## PG 20:2_22:6

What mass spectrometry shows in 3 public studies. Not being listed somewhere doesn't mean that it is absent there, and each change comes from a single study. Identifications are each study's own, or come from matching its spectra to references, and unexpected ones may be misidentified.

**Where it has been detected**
HEK293 cells (Homo sapiens) [1 study]
A549 cells (Homo sapiens) [1 study]
A549 cells (Homo sapiens with Rickettsia parkeri) [1 study]
RCC4 cells (Homo sapiens) [1 study]
adrenal gland (Mus musculus) [1 study]
liver (Mus musculus) [1 study]
testis (Mus musculus) [1 study]